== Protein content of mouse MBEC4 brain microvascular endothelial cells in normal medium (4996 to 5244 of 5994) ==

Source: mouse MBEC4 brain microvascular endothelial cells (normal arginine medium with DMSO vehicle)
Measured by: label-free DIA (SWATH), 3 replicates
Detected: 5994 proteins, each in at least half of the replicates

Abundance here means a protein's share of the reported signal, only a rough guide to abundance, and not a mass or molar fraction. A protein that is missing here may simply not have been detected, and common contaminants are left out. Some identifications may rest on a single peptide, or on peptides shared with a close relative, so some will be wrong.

Actr8, Actin-related protein 8 [Q8R2S9]	14 ppm
Ammecr1l, AMMECR1-like protein [Q8JZZ6]	14 ppm
Aff4, AF4/FMR2 family member 4 [Q9ESC8]	14 ppm
Actr6, Actin-related protein 6 [Q9D864]	14 ppm
Zfp869, Zinc finger protein 869 [Q9DC47]	14 ppm
Wdr73, Integrator complex assembly factor WDR73 [Q9CWR1]	14 ppm
Kif23, Kinesin-like protein KIF23 [E9Q5G3]	14 ppm
Polr3h, DNA-directed RNA polymerase III subunit RPC8 [Q9D2C6]	14 ppm
Ppp2r5b, Serine/threonine-protein phosphatase 2A 56 kDa regulatory subunit beta isoform [Q6PD28]	14 ppm
Slc7a6, Y+L amino acid transporter 2 [Q8BGK6]	14 ppm
Copz2, Coatomer subunit zeta-2 [Q9JHH9]	14 ppm
Ube2e2, Ubiquitin-conjugating enzyme E2 E2 [Q91W82]	13 ppm
Gorab, RAB6-interacting golgin [Q8BRM2]	13 ppm
Asrgl1, Isoaspartyl peptidase/L-asparaginase [Q8C0M9]	13 ppm
Mnat1, CDK-activating kinase assembly factor MAT1 [P51949]	13 ppm
Chmp6, Charged multivesicular body protein 6 [P0C0A3]	13 ppm
Nrde2, Nuclear exosome regulator NRDE2 [Q80XC6]	13 ppm
Plpp3, Phospholipid phosphatase 3 [Q99JY8]	13 ppm
Csnk1e, Casein kinase I isoform epsilon [Q9JMK2]	13 ppm
Serpina3k/Serpina3g/Serpina3m/…, Serine protease inhibitor A3K [P07759]	13 ppm
Card19, Caspase recruitment domain-containing protein 19 [Q9D1I2]	13 ppm
Camsap2, Calmodulin-regulated spectrin-associated protein 2 [Q8C1B1]	13 ppm
Rel, Proto-oncogene c-Rel [P15307]	13 ppm
Tmf1, TATA element modulatory factor [B9EKI3]	13 ppm
Mlst8, Target of rapamycin complex subunit LST8 [Q9DCJ1]	13 ppm
Fnbp1, Formin-binding protein 1 [Q80TY0]	13 ppm
Znhit2, Zinc finger HIT domain-containing protein 2 [Q9QY66]	13 ppm
Cdc42bpa, Serine/threonine-protein kinase MRCK alpha [Q3UU96]	13 ppm
Ext2, Exostosin-2 [P70428]	13 ppm
Gpam, Glycerol-3-phosphate acyltransferase 1, mitochondrial [Q61586]	13 ppm
Pygo2, Pygopus 2 [Q80V76]	13 ppm
Pick1, PRKCA-binding protein [Q62083]	13 ppm
Atm, Serine-protein kinase ATM [Q62388]	13 ppm
Osmr, Oncostatin-M-specific receptor subunit beta [O70458]	13 ppm
Eif4e2, Eukaryotic translation initiation factor 4E type 2 [Q8BMB3]	13 ppm
Pign, GPI ethanolamine phosphate transferase 1 [Q9R1S3]	13 ppm
Fanca, Fanconi anemia group A protein homolog [Q9JL70]	13 ppm
Szrd1, SUZ RNA-binding domain-containing [Q6NXN1]	13 ppm
Pkp4, Plakophilin-4 [Q68FH0]	13 ppm
Cnp, 2',3'-cyclic-nucleotide 3'-phosphodiesterase [P16330]	13 ppm
Slc35f6, Solute carrier family 35 member F6 [Q8VE96]	13 ppm
Arhgdib, Rho GDP-dissociation inhibitor 2 [Q61599]	13 ppm
Kyat3, Kynurenine--oxoglutarate transaminase 3 [Q71RI9]	13 ppm
Dnajc25, DnaJ homolog subfamily C member 25 [A2ALW5]	13 ppm
Pyurf, Protein preY, mitochondrial [Q9D1C3]	13 ppm
Pask, PAS domain-containing serine/threonine-protein kinase [Q8CEE6]	13 ppm
Smg7, Nonsense-mediated mRNA decay factor SMG7 [Q5RJH6]	13 ppm
Calhm2, Calcium homeostasis modulator protein 2 [Q8VEC4]	13 ppm
Snx33, Sorting nexin-33 [Q4VAA7]	13 ppm
Aldh4a1, Delta-1-pyrroline-5-carboxylate dehydrogenase, mitochondrial [Q8CHT0]	13 ppm
Cmtm7, CKLF-like MARVEL transmembrane domain-containing protein 7 [Q9ESD6]	13 ppm
Elavl4/Elavl2, ELAV-like protein 4 [Q61701]	13 ppm
Echdc2, Enoyl-CoA hydratase domain-containing protein 2, mitochondrial [Q3TLP5]	13 ppm
Kif14, Kinesin-like protein KIF14 [L0N7N1]	13 ppm
Rftn2, Raftlin-2 [Q8CHX7]	13 ppm
Gnpat, Dihydroxyacetone phosphate acyltransferase [P98192]	13 ppm
Timm21, Mitochondrial import inner membrane translocase subunit Tim21 [Q8CCM6]	13 ppm
Aasdhppt, L-aminoadipate-semialdehyde dehydrogenase-phosphopantetheinyl transferase [Q9CQF6]	13 ppm
Knl1, Outer kinetochore KNL1 complex subunit KNL1 [Q66JQ7]	13 ppm
Mmab, Corrinoid adenosyltransferase MMAB [Q9D273]	13 ppm
Klhl42, Kelch-like protein 42 [Q8BFQ9]	13 ppm
Rab3ip, Rab-3A-interacting protein [Q68EF0]	13 ppm
Gtpbp3, 5-taurinomethyluridine-[tRNA] synthase subunit GTPB3, mitochondrial [Q923K4]	13 ppm
Bpgm, Bisphosphoglycerate mutase [P15327]	13 ppm
Wac, WW domain-containing adapter protein with coiled-coil [Q924H7]	13 ppm
Smpd1, Sphingomyelin phosphodiesterase [Q04519]	13 ppm
Pter, N-acetyltaurine hydrolase [Q60866]	13 ppm
Polr1f, DNA-directed RNA polymerase I subunit RPA43 [Q78WZ7]	13 ppm
Stambpl1, AMSH-like protease [Q76N33]	13 ppm
Tspyl1, Testis-specific Y-encoded-like protein 1 [O88852]	13 ppm
Bud23, 18S rRNA (guanine-N(7))-methyltransferase [Q9CY21]	13 ppm
Sphk2, Sphingosine kinase 2 [Q9JIA7]	13 ppm
Diablo, Diablo IAP-binding mitochondrial protein [Q9JIQ3]	13 ppm
Hdac7, Histone deacetylase 7 [Q8C2B3]	13 ppm
Chchd1, Small ribosomal subunit protein mS37 [Q9CQA6]	13 ppm
Parp10, Protein mono-ADP-ribosyltransferase PARP10 [Q8CIE4]	13 ppm
Mtnd4, NADH-ubiquinone oxidoreductase chain 4 [P03911]	13 ppm
Coq4, Ubiquinone biosynthesis protein COQ4 homolog, mitochondrial [Q8BGB8]	13 ppm
Retreg2, Reticulophagy regulator 2 [Q6NS82]	13 ppm
Mapk7, Mitogen-activated protein kinase 7 [Q9WVS8]	13 ppm
Ddx59, Probable ATP-dependent RNA helicase DDX59 [Q9DBN9]	13 ppm
Alcam, CD166 antigen [Q61490]	13 ppm
Camlg, Guided entry of tail-anchored proteins factor CAMLG [P49070]	13 ppm
Cd82, CD82 antigen [P40237]	13 ppm
Actr5, Actin-related protein 5 [Q80US4]	13 ppm
Ap4m1, AP-4 complex subunit mu-1 [Q9JKC7]	13 ppm
Ldhb, L-lactate dehydrogenase B chain [P16125]	13 ppm
Sipa1l3, Signal-induced proliferation-associated 1-like protein 3 [G3X9J0]	13 ppm
Cnnm3, Metal transporter CNNM3 [Q32NY4]	13 ppm
Ccdc117, Coiled-coil domain-containing protein 117 [Q6PB51]	13 ppm
Creg1, Protein CREG1 [O88668]	13 ppm
Crtc3, CREB-regulated transcription coactivator 3 [Q91X84]	13 ppm
Efhc1, EF-hand domain-containing protein 1 [Q9D9T8]	13 ppm
Nsl1, Kinetochore-associated protein NSL1 homolog [Q8K305]	13 ppm
Vps8, Vacuolar protein sorting-associated protein 8 homolog [Q0P5W1]	13 ppm
Hmg20a, High mobility group protein 20A [Q9DC33]	13 ppm
Bag4, BAG family molecular chaperone regulator 4 [Q8CI61]	13 ppm
Sepsecs, O-phosphoseryl-tRNA(Sec) selenium transferase [Q6P6M7]	13 ppm
Ccdc97, Coiled-coil domain-containing protein 97 [Q9DBT3]	13 ppm
Tex2, Testis-expressed protein 2 [Q6ZPJ0]	13 ppm
Rad51c, DNA repair protein RAD51 homolog 3 [Q924H5]	13 ppm
Fiz1, Flt3-interacting zinc finger protein 1 [Q9WTJ4]	13 ppm
Usp36, Ubiquitin carboxyl-terminal hydrolase 36 [B1AQJ2]	13 ppm
Ift74, Intraflagellar transport protein 74 homolog [Q8BKE9]	13 ppm
Tipin, TIMELESS-interacting protein [Q91WA1]	13 ppm
Kct2, Keratinocyte-associated transmembrane protein 2 [Q8K201]	13 ppm
Kifap3, Kinesin-associated protein 3 [P70188]	13 ppm
Ccdc91, Coiled-coil domain-containing protein 91 [Q9D8L5]	13 ppm
Fam76b, Protein FAM76B [Q80XP8]	13 ppm
Plekhm1, Pleckstrin homology domain-containing family M member 1 [Q7TSI1]	13 ppm
Gga3, ADP-ribosylation factor-binding protein GGA3 [Q8BMI3]	13 ppm
Gemin2, Gem-associated protein 2 [Q9CQQ4]	13 ppm
Rassf1, Ras association domain-containing protein 1 [Q99MK9]	13 ppm
Stau2, Double-stranded RNA-binding protein Staufen homolog 2 [Q8CJ67]	12 ppm
Rbl1, Retinoblastoma-like protein 1 [Q64701]	12 ppm
Klhl9/Klhl13, Kelch-like protein 9 [Q6ZPT1]	12 ppm
Krit1, Krev interaction trapped protein 1 [Q6S5J6]	12 ppm
Taf5, Transcription initiation factor TFIID subunit 5 [Q8C092]	12 ppm
Ulbp1, UL16 binding protein 1 [Q8HWA3]	12 ppm
Ercc3, General transcription and DNA repair factor IIH helicase/translocase subunit XPB [P49135]	12 ppm
Lipt1, Lipoyl amidotransferase LIPT1, mitochondrial [Q8VCM4]	12 ppm
Smim26, Gene model 561, (NCBI) [Q3V460]	12 ppm
Lrrc1, Leucine-rich repeat-containing protein 1 [Q80VQ1]	12 ppm
Lrr1, Leucine-rich repeat protein 1 [D3YY91]	12 ppm
Arfip2, Arfaptin-2 [Q8K221]	12 ppm
B3glct, Beta-1,3-glucosyltransferase [Q8BHT6]	12 ppm
Ccdc90b, Coiled-coil domain-containing protein 90B, mitochondrial [Q8C3X2]	12 ppm
Ubtd1/Ubtd2, Ubiquitin domain-containing protein 1 [Q91WB7]	12 ppm
Zcchc10, Zinc finger CCHC domain-containing protein 10 [Q9CX48]	12 ppm
Senp7, Sentrin-specific protease 7 [Q8BUH8]	12 ppm
Plekho2, Pleckstrin homology domain-containing family O member 2 [Q8K124]	12 ppm
Dvl1, Segment polarity protein dishevelled homolog DVL-1 [P51141]	12 ppm
Mapk10/Mapk9, Mitogen-activated protein kinase 10 [Q61831]	12 ppm
Gm55359, Predicted gene, 55359 [A0A2I3BQS8]	12 ppm
S100a1, Protein S100-A1 [P56565]	12 ppm
Pole2, DNA polymerase epsilon subunit 2 [O54956]	12 ppm
Parg, Poly(ADP-ribose) glycohydrolase [O88622]	12 ppm
Tmub1, Transmembrane and ubiquitin-like domain-containing protein 1 [Q9JMG3]	12 ppm
Rere, Arginine-glutamic acid dipeptide repeats protein [Q80TZ9]	12 ppm
Cav1, Caveolin-1 [P49817]	12 ppm
Unc119, Protein unc-119 homolog A [Q9Z2R6]	12 ppm
Mcm10, Protein MCM10 homolog [Q0VBD2]	12 ppm
Kif3b, Kinesin-like protein KIF3B [Q61771]	12 ppm
Atxn1l, Ataxin-1-like [P0C7T6]	12 ppm
Atp13a3, Polyamine-transporting ATPase 13A3 [Q5XF89]	12 ppm
Ccdc88a, Girdin [Q5SNZ0]	12 ppm
Dars2, Aspartate--tRNA ligase, mitochondrial [Q8BIP0]	12 ppm
Samd4b, Protein Smaug homolog 2 [Q80XS6]	12 ppm
Flvcr1, Choline/ethanolamine transporter FLVCR1 [B2RXV4]	12 ppm
Spc25, Kinetochore protein Spc25 [Q3UA16]	12 ppm
Sirt4, NAD-dependent protein lipoamidase sirtuin-4, mitochondrial [Q8R216]	12 ppm
Ndor1, NADPH-dependent diflavin oxidoreductase 1 [A2AI05]	12 ppm
Aar2, Protein AAR2 homolog [Q9D2V5]	12 ppm
Akap13, A-kinase anchor protein 13 [E9Q394]	12 ppm
Rpp14, Ribonuclease P protein subunit p14 [Q9CQH8]	12 ppm
Tfcp2, Alpha-globin transcription factor CP2 [Q9ERA0]	12 ppm
Cit, Citron Rho-interacting kinase [P49025]	12 ppm
Pip4k2b/Pip4k2a, Phosphatidylinositol 5-phosphate 4-kinase type-2 beta [Q80XI4]	12 ppm
Nudt22, Uridine diphosphate glucose pyrophosphatase NUDT22 [Q9DD16]	12 ppm
Ptgs1, Prostaglandin G/H synthase 1 [P22437]	12 ppm
Rrad, GTP-binding protein RAD [O88667]	12 ppm
Atrn, Attractin [Q9WU60]	12 ppm
Rrm2b, Ribonucleoside-diphosphate reductase subunit M2 B [Q6PEE3]	12 ppm
Etnk1, Ethanolamine kinase 1 [Q9D4V0]	12 ppm
Usp9y, Ubiquitin carboxyl-terminal hydrolase 9Y [F8VPU6]	12 ppm
Ppif, Peptidyl-prolyl cis-trans isomerase F, mitochondrial [Q99KR7]	12 ppm
Znf740, Zinc finger protein 740 [Q6NZQ6]	12 ppm
Rell1, RELT-like protein 1 [Q8K2J7]	12 ppm
Usp34, Ubiquitin carboxyl-terminal hydrolase 34 [Q6ZQ93]	12 ppm
Brsk2, Serine/threonine-protein kinase BRSK2 [Q69Z98]	12 ppm
Fdx2, Ferredoxin-2, mitochondrial [Q9CPW2]	12 ppm
Ggact, Gamma-glutamylaminecyclotransferase [Q923B0]	12 ppm
Wdr81, WD repeat-containing protein 81 [Q5ND34]	12 ppm
Txnrd2, Thioredoxin reductase 2, mitochondrial [Q9JLT4]	12 ppm
Bicra, BRD4-interacting chromatin-remodeling complex-associated protein [F8VPZ9]	12 ppm
Man1b1, Endoplasmic reticulum mannosyl-oligosaccharide 1,2-alpha-mannosidase [A2AJ15]	12 ppm
Nsmce4a, Non-structural maintenance of chromosomes element 4 [G3XA30]	12 ppm
Mlf2, Myeloid leukemia factor 2 [Q99KX1]	12 ppm
Rassf7, Ras association domain-containing protein 7 [Q9DD19]	12 ppm
Rgl3, Ral guanine nucleotide dissociation stimulator-like 3 [Q3UYI5]	12 ppm
Fbxl18, F-box and leucine-rich repeat protein 18 [E9PYR1]	12 ppm
Akap10, A-kinase anchor protein 10, mitochondrial [O88845]	12 ppm
Ift140, Intraflagellar transport protein 140 homolog [E9PY46]	12 ppm
Bet1, BET1 homolog [O35623]	12 ppm
B3gat3, Galactosylgalactosylxylosylprotein 3-beta-glucuronosyltransferase 3 [P58158]	12 ppm
Mafk, Transcription factor MafK [Q61827]	12 ppm
Ccdc51, Mitochondrial potassium channel [Q3URS9]	12 ppm
Nol12, Nucleolar protein 12 [Q8BG17]	12 ppm
Slc30a6, Zinc transporter 6 [Q8BJM5]	12 ppm
Plekhg5, Pleckstrin homology domain-containing family G member 5 [Q66T02]	12 ppm
Tinf2, TERF1-interacting nuclear factor 2 [Q9QXG9]	12 ppm
Washc3, WASH complex subunit 3 [Q9CR27]	12 ppm
Vgll4, Transcription cofactor vestigial-like protein 4 [Q80V24]	12 ppm
Ankrd40, Ankyrin repeat domain-containing protein 40 [Q5SUE8]	12 ppm
Yipf6, Protein YIPF6 [Q8BR70]	12 ppm
Cep170b, Centrosomal protein of 170 kDa protein B [Q80U49]	12 ppm
Znf346, Zinc finger protein 346 [Q9R0B7]	12 ppm
Svil, Supervillin [Q8K4L3]	12 ppm
Myl6b, Myosin light chain 6B [Q8CI43]	12 ppm
Tsc1, Hamartin [Q9EP53]	12 ppm
Efr3a, Protein EFR3 homolog A [Q8BG67]	12 ppm
Adat2, tRNA-specific adenosine deaminase 2 [Q6P6J0]	12 ppm
Ep400, E1A-binding protein p400 [Q8CHI8]	12 ppm
Tbc1d22b, TBC1 domain family, member 22B [Q80VE5]	12 ppm
Phrf1, PHD and RING finger domain-containing protein 1 [A6H619]	12 ppm
Adam17, Disintegrin and metalloproteinase domain-containing protein 17 [Q9Z0F8]	12 ppm
Timmdc1, Complex I assembly factor TIMMDC1, mitochondrial [Q8BUY5]	12 ppm
Brca1, Breast cancer type 1 susceptibility protein homolog [P48754]	12 ppm
Optn, Optineurin [Q8K3K8]	12 ppm
AW551984, Expressed sequence AW551984 [Q8BGF0]	12 ppm
Tut4, Terminal uridylyltransferase 4 [B2RX14]	12 ppm
Parp12, Protein mono-ADP-ribosyltransferase PARP12 [Q8BZ20]	12 ppm
Dctd, Deoxycytidylate deaminase [Q8K2D6]	12 ppm
Med4, Mediator of RNA polymerase II transcription subunit 4 [Q9CQA5]	12 ppm
Slc5a3, Sodium/myo-inositol cotransporter [Q9JKZ2]	12 ppm
Rbm33, RNA-binding protein 33 [Q9CXK9]	12 ppm
Irf9, Interferon regulatory factor 9 [Q61179]	12 ppm
Pik3r1, Phosphatidylinositol 3-kinase regulatory subunit alpha [P26450]	12 ppm
Foxj3, Forkhead box protein J3 [Q8BUR3]	11 ppm
Parp9, Protein mono-ADP-ribosyltransferase PARP9 [Q8CAS9]	11 ppm
Tdrp, Testis development-related protein [Q8C5P7]	11 ppm
Q922M7, Ashwin	11 ppm
Zbtb10, Zinc finger and BTB domain containing 10 [E9Q8X5]	11 ppm
Cdc37l1, Hsp90 co-chaperone Cdc37-like 1 [Q9CZP7]	11 ppm
Mgat2, Alpha-1,6-mannosyl-glycoprotein 2-beta-N-acetylglucosaminyltransferase [Q921V5]	11 ppm
Haus8, HAUS augmin-like complex subunit 8 [Q99L00]	11 ppm
Spc24, Kinetochore protein Spc24 [Q9D083]	11 ppm
Epha6/Ephb1/Epha4/…, Ephrin type-A receptor 6 [Q62413]	11 ppm
Rbm15b, Putative RNA-binding protein 15B [Q6PHZ5]	11 ppm
Ears2, Nondiscriminating glutamyl-tRNA synthetase EARS2, mitochondrial [Q9CXJ1]	11 ppm
Tpst2, Protein-tyrosine sulfotransferase 2 [O88856]	11 ppm
Mcl1, Induced myeloid leukemia cell differentiation protein Mcl-1 homolog [P97287]	11 ppm
Cdc42bpg, Serine/threonine-protein kinase MRCK gamma [Q80UW5]	11 ppm
Serpinb9b, R86 [Q9DAV6]	11 ppm
Ccndbp1, Cyclin-D1-binding protein 1 [Q3TVC7]	11 ppm
Tspan15, Tetraspanin-15 [F7BWT7]	11 ppm
Zfand6, AN1-type zinc finger protein 6 [Q9DCH6]	11 ppm
C2cd6, Cation channel sperm-associated targeting subunit tau [A0A5F8MPU3]	11 ppm
Myo19, Unconventional myosin-XIX [Q5SV80]	11 ppm
Pias1, E3 SUMO-protein ligase PIAS1 [O88907]	11 ppm
Htt, Huntingtin [P42859]	11 ppm
Pnisr, Arginine/serine-rich protein PNISR [A2AJT4]	11 ppm
Ifi211, Interferon-activable protein 211 [P0DOV1]	11 ppm
Ska2, SKA complex subunit 2 [Q9CR46]	11 ppm
Rtn4ip1, NAD(P)H oxidoreductase RTN4IP1, mitochondrial [Q924D0]	11 ppm
Enkd1, Enkurin domain-containing protein 1 [Q7TSV9]	11 ppm
Arl6ip1, ADP-ribosylation factor-like protein 6-interacting protein 1 [Q9JKW0]	11 ppm
Sufu, Suppressor of fused homolog [Q9Z0P7]	11 ppm
Psmb10, Proteasome subunit beta type-10 [O35955]	11 ppm